**Chlorocebus sabaeus COPZ1 (Coatomer subunit zeta)**

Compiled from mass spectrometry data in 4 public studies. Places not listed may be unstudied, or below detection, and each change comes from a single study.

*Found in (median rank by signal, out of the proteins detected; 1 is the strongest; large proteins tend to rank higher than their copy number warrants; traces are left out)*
COS-7 cells	no. 1100 of 7900 (1 study)
Vero E6 cells (Chlorocebus sabaeus with Severe acute respiratory syndrome coronavirus 2)	no. 1100 of 4300 (3 studies, 1000 to 1500)
Vero E6 cells	no. 2800 of 4000 (1 study)